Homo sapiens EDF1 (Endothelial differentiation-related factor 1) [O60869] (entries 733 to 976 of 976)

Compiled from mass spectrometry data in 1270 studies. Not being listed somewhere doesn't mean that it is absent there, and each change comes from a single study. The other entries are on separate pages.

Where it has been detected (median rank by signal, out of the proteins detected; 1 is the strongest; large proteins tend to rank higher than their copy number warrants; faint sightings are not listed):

- cultured adipocytes [#3400 of 6000 (1 study)]
- cultured breast cell line [#3700 of 6900 (1 study)]
- LM2 cells [#3900 of 7400 (1 study)]
- CA1 region of hippocampus [#3300 of 5300 (1 study)]
- organotypic epidermis [#3800 of 6700 (1 study)]
- patient-derived tumoroids [#3800 of 6600 (1 study)]
- placenta barrier model [#4400 of 7200 (1 study)]

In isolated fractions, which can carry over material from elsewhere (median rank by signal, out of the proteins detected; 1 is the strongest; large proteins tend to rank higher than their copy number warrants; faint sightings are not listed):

- HAP1 cells, nucleus [#31 of 2400 (1 study)]
- stomach, ultrafiltrate below 10 kDa [#79 of 1700 (1 study)]
- HL-60 cells, nucleus [#88 of 1900 (1 study)]
- HEK293F cells, sucrose cushion pellet [#99 of 2000 (1 study)]
- MDA-MB-231 cells, perchloric acid-soluble fraction [#71 of 540 (1 study)]
- HEK293 cells, Sarkosyl-soluble fraction [#240 of 3300 (1 study)]
- SW480 cells, culture medium [#350 of 5100 (1 study)]
- U-87 MG cells, histones [#88 of 320 (1 study)]
- UL3 cells, acid-soluble proteins [#99 of 340 (1 study)]
- MDA-MB-231 cells, nucleus [#390 of 4600 (1 study)]
- BLaER1 cells, chromatin [#430 of 4800 (1 study)]
- brain microvascular endothelial cells, culture medium [#290 of 1700 (1 study)]
- Huh7 cells, polysomes (Homo sapiens with Poliovirus) [#230 of 990 (1 study)]
- aorta, heparin cation exchange peak [#320 of 1900 (1 study)]
- prefrontal cortex, extracellular vesicles [#220 of 820 (1 study)]
- Huh7 cells, polysomes [#240 of 990 (1 study)]
- MCF7 cells, cytosol [#220 of 810 (1 study)]
- KM12L4a cells, culture medium [#420 of 2700 (1 study)]
- Huh7 cells, polysomes (Homo sapiens with Zika virus) [#250 of 960 (1 study)]
- MEG-01 cells, secretome [#390 of 2300 (1 study)]
- colorectal cancer organoids, culture medium [#500 of 3700 (1 study)]
- hippocampus, RIPA buffer extract [#530 of 4200 (1 study)]
- 3D bone model, culture medium [#410 of 2300 (1 study)]
- colorectal cancer cell lines, culture medium [#550 of 4100 (1 study)]
- pancreatic stellate cells, culture medium [#390 of 2100 (1 study)]
- SU-DHL-5 cells, chromatin [#500 of 3400 (1 study)]
- MIA PaCa-2 cells, culture medium [#450 of 2500 (1 study)]
- induced pluripotent stem cells, culture medium [#360 of 1600 (1 study)]
- iPSC-derived cardiomyocytes, culture medium [#360 of 1500 (1 study)]
- MDA-MB-231 cells, culture medium [#470 of 2500 (2 studies, 360 to 570)]
- HEK293 cells, mitochondria [#790 of 7000 (2 studies, 620 to 950)]
- OE21 cells, culture medium [#330 of 1200 (1 study)]
- LN-308 cells, culture medium [#310 of 1100 (1 study)]
- COLO 205 cells, culture medium [#450 of 2200 (1 study)]
- MDA-MB-231 cells, membranes [#650 of 4300 (1 study)]
- hippocampus, lysis buffer extract [#680 of 4300 (1 study)]
- MDA-MB-231 cells, cytosol [#680 of 4200 (1 study)]
- Caco-2 cells, culture medium [#500 of 2200 (1 study)]
- A549 cells, nucleus [#420 of 1500 (1 study)]
- virions (Zaire ebolavirus with Homo sapiens) [#640 of 3300 (1 study)]
- pancreatic cancer cell lines, culture medium [#710 of 4100 (1 study)]
- HEK293 cells, nucleoplasm [#680 of 3700 (2 studies, 640 to 720)]
- HEK293 cells, culture medium [#560 of 2500 (1 study)]
- IMR-90 cells, soluble fraction [#970 of 7100 (1 study)]
- lung cancer cell lines, culture medium [#750 of 4100 (1 study)]
- HCT116 cells, culture medium [#590 of 2500 (1 study)]
- LS1034 cells, culture medium [#910 of 5700 (1 study)]
- HAP1 cells, mitochondria [#630 of 2700 (1 study)]
- HT-29 cells, culture medium [#560 of 2200 (1 study)]
- ASC52telo cells, extracellular vesicles [#750 of 3700 (1 study)]
- Huh7 cells, cytoplasm [#950 of 5700 (1 study)]
- LoVo cells, culture medium [#580 of 2100 (1 study)]
- HEK293F cells, cytoplasm [#980 of 5700 (1 study)]
- IMR-90 cells, insoluble fraction [#1100 of 7300 (1 study)]
- cancer-associated fibroblasts, culture medium [#850 of 4100 (1 study)]
- iPSC-derived astrocytes, culture medium [#750 of 3100 (1 study)]
- engineered vascular tissue, soluble extract [#1200 of 8100 (1 study)]
- glioblastoma cells, culture medium [#670 of 2400 (1 study)]
- HEK293F cells, microsomes [#820 of 3500 (1 study)]
- glioblastoma cells, mitochondria-associated membranes [#1200 of 7500 (1 study)]
- HNSCC cell lines, culture medium [#790 of 3000 (1 study)]
- pancreatic ductal adenocarcinoma cells, secretome [#810 of 3100 (1 study)]
- fibroblasts, organelles [#1200 of 6700 (1 study)]
- brain microvascular endothelial cells, extracellular vesicles [#790 of 2900 (1 study)]
- foreskin fibroblasts, cytoplasm [#1100 of 5900 (1 study)]
- HEK293F cells, cytosol [#820 of 2900 (1 study)]
- HUVEC, culture medium [#880 of 3100 (1 study)]
- fibroblasts, organelles (Homo sapiens with Murine respirovirus) [#1300 of 6700 (1 study)]
- liver, microsomes [#1000 of 3800 (1 study)]
- iPSC-derived motor neurons, synaptosomes [#940 of 3300 (1 study)]
- K562 cells, NP-40-soluble fraction [#1200 of 5400 (1 study)]
- iPSC-derived cardiac fibroblast matrix, decellularized extracellular matrix [#1300 of 5700 (1 study)]
- kidney organoids, cellular fraction [#1100 of 4100 (1 study)]
- LAPC-4 cells, extracellular vesicles [#1500 of 5600 (1 study)]

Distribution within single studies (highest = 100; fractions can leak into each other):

- haematopoietic and lymphoid cancer cell lines 100, large intestine cancer cell lines 54, urinary tract cancer cells 50, kidney cancer cell lines 48, down to biliary tract cancer cell lines 18
- neural progenitor cells 100, induced pluripotent stem cells 100, cortical neurons 38
- embryoid bodies 100, induced pluripotent stem cells 94, foreskin fibroblasts 55
- SD-1 cells 100, MM6 cells 95, UT-7 cells 94, RS4;11 cells 89, down to HL-60 cells 27
- G-361 cells 100, SK-MEL-1 cells 74, SH-4 cells 63, RPMI-7951 cells 63, down to A375 cells 37
- K562 cells 100, MCF7 cells 96, LPS141 cells 75, BLM cells 72, down to Jurkat cells 47
- PANC-1 cells 100, AsPC-1 cells 44, MIA PaCa-2 cells 41, SW1990 cells 40, down to Panc 10.05 cells 28
- Huh7 cells 100, Huh-6 cells 96, HuH-1 cells 88, PH5CH cells 78, down to PH5CM-LTb1 cells 38
- GIN28 cells 100, GIN8 cells 85, GIN31 cells 50, astrocytes 26
- IGROV1 cells 100, SK-OV-3 cells 96, NIH:OVCAR-3 cells 84, OVSAHO cells 79, down to CaOV3 cells 45
- bone marrow reticulocytes 100, reticulocytes 21
- MDA-MB-231 cells 100, BT-549 cells 58, MCF10A cells 33

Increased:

- dBET6-resistant vs parental — human A1847 ovarian cancer cells — 1.5x (n=4)
- TGS1 knockdown vs control shRNA — human acute myeloid leukaemia cells — 1.5x (n=3)
- bone marrow (immature) reticulocytes vs circulating reticulocytes — human bone marrow reticulocytes vs human circulating reticulocytes isolated from peripheral blood — 4.5x (n=4)
- BT-549 triple-negative breast cancer cells vs non-tumorigenic MCF-10A cells — human BT-549 breast cancer cells vs human MCF-10A breast epithelial cells — 1.8x (n=9)
- RS-35d (20 µM, 24 h) vs DMSO vehicle — human BxPC-3 pancreatic ductal adenocarcinoma cells — 1.8x (n=3)
- SARS-CoV-2 infection (24 h) vs mock — human Calu-3 cells — 1.4x (n=3)
- day 43 vs day 0 of differentiation — human cerebral organoids derived from stem cells — 1.4x (n=4)
- 1% O2 for 24 h then 24 h normoxia vs healthy normoxia — choroid plexus organoids grown from a human stem cell line — 1.6x (n=9)
- colorectal cancer tumor vs adjacent normal tissue — colon tissue from colorectal cancer patients — 1.6x (n=45)
- iPSC 201B7 vs parental dermal fibroblasts — human induced pluripotent stem cells 201B7 vs human dermal fibroblasts HDF1388 in culture — 2.8x (n=3)
- lesional psoriasis skin vs healthy control skin — laser-microdissected inner epidermis (excluding stratum corneum) of human skin biopsies — 1.5x (n=8)
- day 4 of differentiation vs day 0 iPSCs — human Ff-I01 iPSCs differentiated into hepatocyte-like cells in 2D culture — 1.7x (n=2)
- hepatocellular carcinoma vs intrahepatic cholangiocarcinoma on normal liver — fresh-frozen tumour tissue from patients with liver or bile duct cancers — 2.2x (n=6)
- hepatocellular carcinoma tumor vs matched adjacent non-tumor tissue — liver tissue of hepatocellular carcinoma patients — 2.9x (n=8)
- lung tumor vs normal tumor-adjacent tissue — lung tissue of non-small cell lung cancer patients — 1.6x (n=25)
- M2 macrophages vs monocytes — monocyte-derived myeloid cells from healthy human blood donors vs monocytes from healthy human blood donors — 1.8x (n=3)
- MDA-MB-231 triple-negative breast cancer cells vs non-tumorigenic MCF-10A cells — human MDA-MB-231 breast cancer cells vs human MCF-10A breast epithelial cells — 3x (n=9)
- formalin-fixed paraffin-embedded vs fresh frozen preservation — WHO grade I meningioma tumour tissue from patients — 3.2x (n=8)
- IFN-γ (48 h) vs no IFN-γ, both with negative control siRNA — human NCI-H1944 lung adenocarcinoma cells — 1.3x (n=3)
- 12 h after enzymatic dissociation vs undissociated monolayer — human induced pluripotent stem cell-derived retinal pigment epithelium monolayers — 1.5x (n=3)
- 48 h after enzymatic dissociation vs undissociated monolayer — human induced pluripotent stem cell-derived retinal pigment epithelium monolayers — 1.8x (n=3)
- fibroid vs myometrium — uterine fibroid tissue from women undergoing surgery vs uterine myometrium tissue from women undergoing surgery for uterine fibroids — 1.3x (n=39)

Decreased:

- 6 Gy irradiation (48 h) vs untreated, in PBRM1 knockout cells — human 1BR3-hTERT immortalized fibroblasts — 1.6x (n=2)
- actinomycin D + nutlin-3a vs untreated — human A549 lung carcinoma cells (lysate) — 5.2x (n=3)
- EBV infection (4 days) vs uninfected — primary B cells isolated from human peripheral blood and cultured — 1.7x (n=3)
- EBV infection (7 days) vs uninfected — primary B cells isolated from human peripheral blood and cultured — 1.7x (n=3)
- EBV infection (14 days) vs uninfected — primary B cells isolated from human peripheral blood and cultured — 1.5x (n=3)
- EBV infection (28 days) vs uninfected — primary B cells isolated from human peripheral blood and cultured — 1.5x (n=3)
- neurons vs neural progenitor cells — cortical neurons differentiated from human induced pluripotent stem cells vs neural progenitor cells differentiated from human induced pluripotent stem cells — 2.7x (n=6)
- cortical organoids (IDMA medium) vs undifferentiated iPSCs — 10-week cortical organoids differentiated from human induced pluripotent stem cells vs human induced pluripotent stem cells (UCLiOO017-A-1 line) — 2.1x (n=3)
- cortical organoids (BrainPhys medium) vs undifferentiated iPSCs — 10-week cortical organoids differentiated from human induced pluripotent stem cells vs human induced pluripotent stem cells (UCLiOO017-A-1 line) — 6.2x (n=3)
- STM METTL3 inhibitor vs DMSO — cultured human cells — 1.4x (n=4)
- 14 days of differentiation (PBS) vs undifferentiated — human neural stem cells differentiated in culture for 14 days vs human neural stem cells in culture — 1.5x (n=3)
- 60 days of differentiation vs undifferentiated stem cells — human neocortex-derived neuroepithelial stem cell cultures — 5.1x (n=3)
- 90 days of differentiation vs undifferentiated stem cells — human neocortex-derived neuroepithelial stem cell cultures — 2.3x (n=3)
- 120 days of differentiation vs undifferentiated stem cells — human neocortex-derived neuroepithelial stem cell cultures — 2.6x (n=2)
- WEHI-092 (10 µM, 6 h) vs DMSO — human DLD-1 colorectal cancer cells — 2.3x (n=5)
- WEHI-092 (6 h) vs DMSO — human DLD-1 colorectal adenocarcinoma cells — 2.3x (n=5)
- Barrett's esophagus vs normal esophagus — esophageal biopsies from humans — 2.5x (n=5)
- HSV-1 infection 48 h vs 0 h — human gingival fibroblasts cultured in vitro — 1.6x (n=3)
- HSV-1 infection 72 h vs 0 h — human gingival fibroblasts cultured in vitro — 1.8x (n=3)
- ATP5MG-tFT expression vs no fusion protein — human HEK293 Flp-In T-REx cells — 1.6x (n=4)
- BI03058451 (1 µM, 24 h) vs DMSO — human HEK293 cells — 1.4x (n=3)
- CC-885 (1 µM, 24 h) vs DMSO — human HEK293 cells — 1.3x (n=3)
- 10 µM tebufenpyrad vs DMSO control, 24 h — differentiated human HepaRG liver cells — 1.6x (n=3)
- 10 µM tebufenpyrad vs DMSO, 24 h — differentiated human HepaRG liver cells — 2x (n=3)
- day 12 of hepatogenic differentiation vs day 0 undifferentiated — human induced pluripotent stem cells undergoing hepatogenic differentiation — 2.3x (n=4)
- day 12 of HC3X differentiation vs day 0 undifferentiated — human induced pluripotent stem cells undergoing hepatogenic differentiation — 3.2x (n=4)
- day 20 of HC3X differentiation vs day 0 undifferentiated — human induced pluripotent stem cells undergoing hepatogenic differentiation — 3.5x (n=4)
- serum-free substitute vs fetal bovine serum at seeding, 3 weeks culture — 3D spheroids of primary human hepatocytes — quantified only in FBS week 3 (n=4)
- Torin2 (24 h) vs DMSO — human HMC3 microglial cells — 2.3x (n=3)
- CD44 siRNA knockdown vs control — human Hs578T breast cancer cells — 1.3x (n=3)
- poliovirus (3 h) vs mock — polysomes isolated from human Huh7 cells — 1.7x (n=3)
- ATG12 knockout vs wild type — day-12 induced neurons derived from human H9 embryonic stem cells — 1.5x (n=3)
- 9 days of differentiation vs undifferentiated iPSCs — human iPSC-derived NGN2-induced glial-free excitatory neurons (igNeurons) differentiated from iPSCs — 3.8x (n=3)
- day 40 neurons vs undifferentiated iPSCs — human iPSC-derived NGN2-induced glial-free excitatory neurons (igNeurons) differentiated from iPSCs — 6.9x (n=3)
- day 7 of neuronal induction vs undifferentiated iPSCs — human iPSC-derived cells carrying doxycycline-inducible NGN2, cultured feeder-free — 2.1x (n=3)
- day 14 of neuronal induction vs undifferentiated iPSCs — human iPSC-derived cells carrying doxycycline-inducible NGN2, cultured feeder-free — 2.5x (n=3)
- day 60 vs day 5 of maturation, cTnC D65A mutant — human iPSC-derived cardiomyocytes — 4.2x (n=3)
- day 17 of differentiation vs day 0 — human induced pluripotent stem cells differentiated into keratinocytes in culture — 2x (n=5)
- day 7 of neuronal differentiation vs undifferentiated iPSCs — human KOLF2.1J iPSCs differentiated into neurons in culture — 1.7x (n=5)
- day 10 of neuronal differentiation vs undifferentiated iPSCs — human KOLF2.1J iPSCs differentiated into neurons in culture — 1.6x (n=5)
- day 14 of neuronal differentiation vs undifferentiated iPSCs — human KOLF2.1J iPSCs differentiated into neurons in culture — 2x (n=5)
- day 21 of neuronal differentiation vs undifferentiated iPSCs — human KOLF2.1J iPSCs differentiated into neurons in culture — 2.2x (n=5)
- day 28 of neuronal differentiation vs undifferentiated iPSCs — human KOLF2.1J iPSCs differentiated into neurons in culture — 2.1x (n=5)
- day 5 vs day 0 of doxycycline-induced NGN3 differentiation — human NGN3-inducible iPSC-derived neurons (NGN3m line) differentiated in culture — 2.2x (n=3)
- day 5 vs day 3 of doxycycline-induced NGN3 differentiation — human NGN3-inducible iPSC-derived neurons (NGN3m line) differentiated in culture — 2.1x (n=3)
- H1N1 (MOI 5, 5 days) vs mock infection — human iPSC-derived (KOLF2.1J) neurons differentiated for 21 days — 1.8x (n=3)
- day 13 of differentiation vs day 0 iPSCs — human Ff-I01 iPSCs differentiated into hepatocyte-like cells in 2D culture — 1.6x (n=3)
- day 17 of differentiation vs day 0 iPSCs — human Ff-I01 iPSCs differentiated into hepatocyte-like cells in 2D culture — 1.8x (n=2)
- chronic BRAF-inhibitor resistant vs parental, both DMSO-treated — human K029A melanoma cells — 1.3x (n=3)
- LIN28A overexpression vs empty vector — human K562 cells stably transduced with a lentiviral vector — 1.3x (n=3)
- compound T (48 h) vs DMSO — human LNCaP cells — 1.8x (n=3)
- palbociclib (7 days) vs DMSO, in serum-containing medium — human MDA-MB-231 breast cancer cells — 2x (n=2)
- palbociclib (7 days) vs DMSO, serum-free medium for the last 24 h — human MDA-MB-231 breast cancer cells — 1.5x (n=3)
- FT709 (10 µM, 24 h) vs DMSO — human MiaPaCa-2 pancreatic cancer cells — 2x (n=6)
- WEHI-092 (10 µM, 24 h) vs DMSO — human MiaPaCa-2 pancreatic cancer cells — 1.9x (n=5)
- 5 uM brequinar (24 h) vs DMSO — human PaTu-8902 pancreatic cancer cells — 1.8x (n=3)
- 500 nM brequinar (7 days) vs DMSO — human PaTu-8902 pancreatic cancer cells — 2x (n=3)
- 5 uM brequinar (7 days) vs DMSO — human PaTu-8902 pancreatic cancer cells — 3.8x (n=3)
- day 18 vs day 0 of neuronal induction, 2D culture — human ReNcell neural stem cells differentiated into neurons — 1.8x (n=2)
- day 18 vs day 0 of neuronal induction, 3D culture — human ReNcell neural stem cells differentiated into neurons — 2.5x (n=2)
- retinoic acid in 10% FBS for 6 days vs undifferentiated — human SH-SY5Y neuroblastoma cells — 1.8x (n=3)
- retinoic acid then retinoic acid plus TPA in 10% FBS for 6 days vs undifferentiated — human SH-SY5Y neuroblastoma cells — 1.6x (n=3)
- retinoic acid in 3% FBS for 6 days vs undifferentiated — human SH-SY5Y neuroblastoma cells — 1.7x (n=3)
- retinoic acid then retinoic acid plus TPA in 3% FBS for 6 days vs undifferentiated — human SH-SY5Y neuroblastoma cells — 1.6x (n=3)
- 2 days after wounding vs 1 day after wounding — full-thickness skin biopsies from leg wounds of healthy older adults — 1.3x (n=14)
- 7 days after wounding vs 1 day after wounding — full-thickness skin biopsies from leg wounds of healthy older adults — 1.3x (n=14)
- oxaliplatin vs untreated, both with scramble siRNA — human SW620 colorectal cancer cells — quantified only in siScramble (n=3)
- oxaliplatin vs untreated, both with OGT knockdown — human SW620 colorectal cancer cells — quantified only in siOGT (n=3)
- day 60 vs day 40 — intact dorsal forebrain-enriched telencephalic organoids grown from human H9 embryonic stem cells — 1.5x (n=3)
- 20 nm ammonium gold nanoparticles (15 µg/mL, 24 h) vs untreated — undifferentiated human THP-1 monocytic cells — 1.7x (n=3)
- Semliki Forest virus infection vs mock — human THP-1 cells — 1.9x (n=4)
- MVA infection (12 h) vs mock-infected (12 h) — PMA-differentiated human THP-1 macrophages — 1.3x (n=2)
- MVA infection with cytosine arabinoside (12 h) vs mock-infected (12 h) — PMA-differentiated human THP-1 macrophages — 1.3x (n=2)
- PMA-differentiated M0 macrophages vs undifferentiated THP-1 monocytes — PMA-differentiated human THP-1 macrophages vs human THP-1 cells — 1.6x (n=3)
- 2% DMSO vs N2B27 medium without DMSO — human naive pluripotent stem cells differentiated in 2D culture toward trophectoderm — 1.9x
- DON vs untreated — human U1 promonocytic cells latently infected with HIV-1 — 1.6x (n=3)
- DON plus prostratin vs untreated — human U1 promonocytic cells latently infected with HIV-1 — 1.5x (n=3)
- 32 °C vs 37 °C in non-silencing control cells — human U-2 OS osteosarcoma cells — 1.6x (n=4)
- 32 °C vs 37 °C in CPSF6 knockdown cells — human U-2 OS osteosarcoma cells — 1.6x (n=4)
- DON vs untreated — human U937 promonocytic cells — 1.5x (n=3)
- DON plus prostratin vs untreated — human U937 promonocytic cells — 1.5x (n=3)
- TA shRNA knockdown vs wild type (10 days) — human WaGa Merkel cell carcinoma cells — 1.7x (n=3)

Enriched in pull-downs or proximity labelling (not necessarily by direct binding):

- BioID2-CRBN pull-down vs control — streptavidin pull-downs of biotinylated proteins from cultured human epithelial cells expressing BioID2 constructs — 2.9x (n=5)
- RNA1.2 sense probe vs antisense probe — lncRNA RAP-MS pull-downs from human foreskin fibroblasts lytically infected with HCMV Toledo — quantified only in RNA1.2 sense (n=2)
- STG-p62 pull-down vs p62 knockout pull-down — GFP-Trap pull-downs from the membranous fraction of human Hap1 cells — 2.4x (n=3)
- RNase H digestion of 18S rRNA vs no RNase H — UV-crosslinked human HCT116 cells, RNA-crosslinked proteins released by targeted RNase H digestion — 5.4x (n=4)
- RNase H digestion of full-length 45S rRNA vs no RNase H — UV-crosslinked human HCT116 cells, RNA-crosslinked proteins released by targeted RNase H digestion — 2.9x (n=4)
- EdU-biotin nascent DNA pull-down vs no biotin-azide control — nascent DNA iPOND pull-downs from human HCT116 cells — quantified only in untreated (n=3)
- UV crosslinked vs non-crosslinked — poly(A) RNA-bound proteins from mitochondria isolated from 4-thiouridine-labelled human HEK293e cells — 2.2x (n=6)
- wild-type FUBI-eS30-StHA pull-down vs HASt-GFP pull-down — StrepTactin pull-downs from human HEK293 Flp-In T-REx cells — quantified only in FUBI-eS30 WT (n=3)
- G73,74A FUBI-eS30-StHA pull-down vs HASt-GFP pull-down — StrepTactin pull-downs from human HEK293 Flp-In T-REx cells — quantified only in G73,74A mutant (n=3)
- G74V FUBI-eS30-StHA pull-down vs HASt-GFP pull-down — StrepTactin pull-downs from human HEK293 Flp-In T-REx cells — quantified only in G74V mutant (n=3)
- TurboID-UPF3B wild type vs TurboID control — proximity-labelled proteins in human Flp-In T-REx 293 UPF3B knockout cells — quantified only in UPF3B wild type (n=3)
- anti-HA DICER IP vs anti-MYC control IP, both mock-infected — immunoprecipitates from Dicer-knockout HEK293T cells stably expressing FLAG-HA-tagged human DICER — quantified only in DICER IP mock (n=3, technical repeats)
- StrepII-GIGYF2 pull-down vs mock transfection beads — StrepII pull-downs from human HEK293T cells — 2.5x (n=3)
- HBc-HA pull-down vs empty vector control pull-down — anti-HA pull-downs from human HepG2-NTCP cells transfected with empty vector or HA-tagged hepatitis B virus core protein — quantified only in HBc-HA (n=3)
- AATF pull-down vs normal IgG control — anti-AATF immunoprecipitates from human KMS-27 multiple myeloma cells vs anti-IgG immunoprecipitates from human KMS-27 multiple myeloma cells — quantified only in AATF IP (n=4)
- 673A-Ald probe pull-down vs DMSO no-probe control — streptavidin pull-downs from human cells with doxycycline-induced NRAS Q61R expression after 14 days of senescence induction — quantified only in 673A-Ald probe (n=4)
- TurboID-TAp53β pull-down vs TurboID alone — streptavidin pull-downs from human U2OS Flp-In T-REx cells expressing TurboID fusions, induced with tetracycline for 24 h — quantified only in TAp53β (n=3)
- TurboID-Δ40p53α pull-down vs TurboID alone — streptavidin pull-downs from human U2OS Flp-In T-REx cells expressing TurboID fusions, induced with tetracycline for 24 h — quantified only in Δ40p53α (n=3)

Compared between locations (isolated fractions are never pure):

- embryonal carcinoma cells vs foreskin fibroblasts — Homo sapiens — 1.9x higher (n=3)
- density fraction 4 (endo-lysosomal-enriched EVs) vs fraction 1 (plasma membrane-enriched EVs) — extracellular vesicles isolated by density gradient from postmortem brain tissue of individuals with Alzheimer's disease — 3.4x lower (n=8)
- density fraction 8 vs fraction 1 — extracellular vesicles isolated by density gradient from postmortem brain tissue of individuals with Alzheimer's disease — quantified only in Fraction 1 (n=5)
- CAF secretome vs colorectal cancer cell secretome — Homo sapiens culture medium — 1.4x lower (n=9)
- CD8+ T cells vs B cells — Homo sapiens — 1.9x lower (n=4)
- isolated cerebral vessels vs bulk cortical tissue — cortical brain tissue of healthy adult humans — 3.9x lower (n=4)
- nucleus vs cytoplasm in mock-infected cells — Homo sapiens cultured cells — 1.7x higher (n=4)
- embryonic stem cells vs foreskin fibroblasts — Homo sapiens — 1.9x higher (n=3)
- fibroblasts vs iPSCs — Homo sapiens — 1.7x lower (n=3)
- foreskin fibroblasts vs H9 embryonic stem cells — Homo sapiens — 1.5x lower (n=3)
- foreskin fibroblasts vs HS980 embryonic stem cells — Homo sapiens — 1.4x lower (n=3)
- nuclear vs cytoplasmic fraction, mock-infected — Homo sapiens foreskin fibroblasts — 6.2x lower (n=3)
- nuclear fraction vs cytoplasmic fraction — Homo sapiens HEK293F cells — 2x lower (n=4)
- blood vessels vs alveoli — laser-microdissected formalin-fixed paraffin-embedded lung sections from people with idiopathic pulmonary fibrosis — 2.5x higher (n=3)
- MoVes vs small EVs — extracellular vesicles from human MDA-MB-231 breast cancer cells — 1.5x lower (n=3)
- nucleus vs cytosol — human neural stem cells — 2.2x higher (n=4)
- hSYN1::dTomato+ neurons vs SOX2::EGFP+ progenitors at day 90 — Homo sapiens — 1.4x lower (n=3)
- islets vs exocrine tissue, non-pregnant — Homo sapiens — 1.7x lower (n=6)
- PC3 vs 22RV1 cells, both vehicle controls in full medium — Homo sapiens — 3.2x lower (n=2)
- skull vs pelvis — Homo sapiens — 1.5x lower (n=15)
- small extracellular vesicles vs cell lysate — human SW480 colorectal cancer cells — 3.3x lower (n=3)
- small membrane-bound remnants vs cell lysate — human SW480 colorectal cancer cells — quantified only in SW480 lysate (n=3)
- fibroblast-like synoviocytes vs mesenchymal stromal cells — Homo sapiens — 1.6x lower (n=5)
- extruded nanovesicles vs whole cell lysate — Homo sapiens trophectoderm stem cells — 16x lower (n=5)
- extracellular vesicles vs whole cell lysate — Homo sapiens trophectoderm stem cells — 5.5x lower (n=6)

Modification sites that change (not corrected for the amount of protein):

- K131 acetylation (O60869): KANSL2 knockout vs wild type — human JJN3 multiple myeloma cells — 1.3x higher (n=4)
- K143 ubiquitination (diGly remnant on lysine) (O60869): CCNF knockout vs wild type — human SH-SY5Y cells — 1.7x lower (n=4)
- K23 acetylation (O60869): KANSL2 knockout vs wild type — human JJN3 multiple myeloma cells — 1.5x higher (n=4)
- S87 phosphorylation (O60869): 30 min anti-IgM stimulation vs unstimulated, both with DMSO solvent — human BL-2 Burkitt lymphoma cells — 1.8x higher (n=2)